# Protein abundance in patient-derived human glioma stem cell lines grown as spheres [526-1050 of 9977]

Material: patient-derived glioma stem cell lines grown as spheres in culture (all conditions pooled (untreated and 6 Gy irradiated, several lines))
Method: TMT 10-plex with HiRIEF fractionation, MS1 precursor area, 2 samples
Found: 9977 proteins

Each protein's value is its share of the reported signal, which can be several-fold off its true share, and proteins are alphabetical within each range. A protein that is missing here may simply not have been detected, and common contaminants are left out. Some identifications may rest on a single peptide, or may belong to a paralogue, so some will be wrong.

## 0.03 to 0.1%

ACAT1
ACOT7
ACTN1
ACTR2
ADAM17
ADH5
AK1
AK2
ALDH1L2
ALDOC
APMAP
ARF4
ARPC3
ATP5MG
ATP5PD
ATP6V1A
BAIAP2L1
BCAP31
BLVRA
BUB3
BZW2
CAPZA1
CAPZA2
CCDC124
CDC5L
CHCHD3
CHID1
CMPK1
CNN3
COG5
COL6A1
COPA
CSDE1
CSTB
CYRIB
DDB1
DDOST
DDX18
DDX21
DECR1
DHX15
DNAJA1
DNAJC2
DYNLL2
ECI1
EEF1A2
EEF1D
EGFR
EIF2S2
EIF3B
EIF3I
EIF3J
EIF5A
EMD
FABP1
FARSB
FAU
FBRS
FEN1
FKBP1A
FKBP9
FTL
GET3
GLRX3
GLUD1
GLUL
GMPS
H1-10
HDAC2
HDLBP
HNRNPU
HNRNPUL2
HSD17B12
IARS1
IMPDH2
IPO9
ITGB1
KNTC1
KPNA2
KPNA3
LARS1
LBR
LGALS3
LIMA1
LNPEP
LUC7L2
LUC7L3
MCM2
MCM4
MCM5
MCM7
MLEC
MTA2
MTDH
MYL6
NAMPT
NEFL
NMT1
NQO1
NSUN6
PABPC4
PACSIN2
PAK2
PCBP2
PFDN2
PFDN5
PFKM
PGRMC1
PIGT
PLEKHM2
PNPT1
PODXL
POLD2
PON2
PPM1G
PRKAR2A
PRMT7
PRPF19
PRPF8
PSMA2
PSMA6
PSMC6
PSMD1
PSMD3
PSMD8
PTPRZ1
PUF60
RAB4A
RAB5C
RAC1
RCC2
RNH1
RPL19
RPL27A
RPL32
RPL36
RPL37A
RPLP0
RPS17
RPSA
RRBP1
RRM1
RTRAF
RUVBL1
S100A16
SARNP
SCP2
SEC22B
SETD1A
SMC4
SNRNP200
SNRPD1
STEAP3
STMN3
STT3A
SUB1
TARDBP
TCERG1
TIMM44
TNC
TRA2B
TTK
TUBA4A
TXNL1
TXNRD1
UBE2M
UGGT1
UTP20
VAC14
VAPB
VIRMA
VPS11
VPS13C
WARS1
YIPF4
ZNF669

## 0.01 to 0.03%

A1BG
ABCE1
ABCF1
ACAA2
ACACA
ACADVL
ACSL3
ACTR3
AGFG1
AGPAT5
AHCTF1
AHNAK2
AHSA1
AIFM1
ALDH1A1
ALDH9A1
ANXA4
AP2A1
AP2M1
API5
ARHGAP1
ARHGAP42
ARHGEF1
ARHGEF2
ARPC2
ARPC4
ASAH1
ASNS
ATAD3A
ATL3
ATOX1
ATP2B1
ATP5ME
ATP6V1B2
ATP6V1E1
ATXN2L
BCAN
BCL2L2
BLMH
BOLA2
BSG
CA2
CACYBP
CALU
CAMK2D
CAPN1
CARS1
CAST
CAT
CAV1
CBR1
CBX5
CCAR2
CCDC86
CD59
CDC37
CDH2
CDK1
CELF1
CHMP4B
CIAPIN1
CLPB
CLPX
CLTB
CNPY2
COL6A2
COPB2
COPG2
COPS2
COPS6
CORO1B
COX7A2
CPNE1
CPNE3
CPS1
CSNK2A1
CSRP1
CTNNA1
CTNNB1
CTNND1
CTTN
CUL2
CUL5
CYB5B
CYCS
DBNL
DCTN1
DDAH1
DDX3X
DENR
DHCR7
DLST
DNAJA2
DNAJB1
DNAJB11
DNAJB5
DNAJC11
DNAJC7
DNAJC8
DNM1L
DPP3
DPY19L3
DYNLRB1
ECH1
EFR3B
EIF1AX
EIF1B
EIF2A
EIF2S1
EIF2S3
EIF3C
EIF3D
EIF3E
EIF3L
EIF4G2
ELOC
ENAH
ENSA
ERP44
ETFA
ETFB
EWSR1
FADS2
FARSA
FDFT1
FHL1
FIS1
FKBP10
FLOT1
FLOT2
FREM2
FUBP3
GABARAP
GAPDH
GART
GATAD2A
GATD3B
GCN1
GLO1
GORASP2
GOT1
GPD2
GPT2
GRHPR
GRIPAP1
GRPEL1
GSPT1
GSR
GSTO1
GTF2F2
GTF3C4
HADH
HARS1
HAT1
HDAC1
HEATR1
HECTD1
HEXB
HMGN3
HMGN4
HMMR
HNRNPA1
HNRNPH1
HPCAL1
HPRT1
HSF1
HSF2
HSPA1A
HUWE1
IDE
IFI16
IGF1R
IGF2BP2
ITGAV
KIDINS220
LAMP1
LAMTOR5
LARP4B
LARS2
LETM1
LIG3
LMAN2
LONP1
LRPAP1
LRRC17
LSM14A
LSM7
MAGOH
MANF
MAP1A
MAPK1
MCM6
ME2
MIA3
MOB1B
MON2
MPDU1
MRPL1
MRPL12
MRTO4
MSH6
MTCH2
MYDGF
MYEF2
NANS
NCK1
NDRG1
NKRF
NOLC1
NOP56
NOP58
NPLOC4
NSF
NUCB1
NUP155
NUP62
NUP93
NUTF2
NXF1
OCIAD2
OGDH
P3H1
PAFAH1B1
PAFAH1B3
PAK1IP1
PAPSS1
PBK
PCNP
PDCD5
PDHB
PFKP
PFN2
PGLS
PIN1
PLK4
PLOD1
PLS3
POLR2K
POR
PPP1R14B
PPP5C
PREP
PREX1
PRKACB
PRPF39
PSIP1
PSMB2
PSMB3
PSPC1
PTBP1
PTGES3
PTPN11
QARS1
QKI
RAB10
RAB2A
RAB35
RAB5B
RARS1
RBM14
RBM25
RECQL
REV3L
RNPS1
RO60
RPL14
RPL38
RPS27
RPS27L
RSL1D1
RTN3
SAAL1
SAFB
SARS1
SBDS
SCFD1
SCRIB
SDAD1
SDF4
SERPINB6
SETX
SF3A1
SF3B3
SFXN1
SGTA
SH3BGRL3
SLC3A2
SMARCA5
SMARCAD1
SMCHD1
SNRPA
SNRPA1
SNRPD3
SNRPF
SNU13
SORD
SRM
SRP54
SRP72
SRRM2
SRSF5
SRSF7
SRSF9
SSR4
STAT3
STOML2
SUCLA2
SUCLG1
SWAP70
SYAP1
TANC1
TBCB
TBL2
TECR
TFG
TFRC
THUMPD1
THYN1
TIPRL
TKTL2
TMCO1
TMED10
TMEM43
TMPO
TMX1
TOMM34
TOMM70
TOP2B
TPD52L2
TPR
TRIP11
TRUB1
TSN
TWF1
TWF2
TXNDC17
UBA2
UBE2I
UBE2L3
UEVLD
UNC45A
UPF1
UQCRC2
VBP1
VPS35
XPNPEP1
XRN2
YKT6
ZMPSTE24